S100A9, Protein S100, Cavia porcellus

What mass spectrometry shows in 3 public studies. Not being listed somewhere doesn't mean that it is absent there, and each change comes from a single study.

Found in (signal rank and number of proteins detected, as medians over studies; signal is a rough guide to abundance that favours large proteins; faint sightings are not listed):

cochlea [rank 650 of 1300 (1 study)]
choroid [rank 1600 of 6700 (1 study)]
sclera [rank 2200 of 6100 (1 study)]

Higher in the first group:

left ventricle free wall of guinea pig hearts; aortic constriction plus isoproterenol heart failure vs sham control: 3.7x (n=4)